RuvB-like helicase (ruvbl1), Xenopus tropicalis

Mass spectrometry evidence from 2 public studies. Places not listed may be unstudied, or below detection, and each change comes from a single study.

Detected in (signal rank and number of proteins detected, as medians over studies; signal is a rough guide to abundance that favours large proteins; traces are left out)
- toe tip with claw: rank 150 of 2100 (1 study)
- embryo: rank 370 of 1900 (1 study)
- toe tip: rank 660 of 2300 (1 study)
- back skin: rank 880 of 2100 (1 study)

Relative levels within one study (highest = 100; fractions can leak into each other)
- toe tip with claw 100, toe tip 12, back skin 8

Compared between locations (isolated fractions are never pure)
- Xenopus tropicalis; clawed inner toe tips vs back skin: 12× higher (n=3)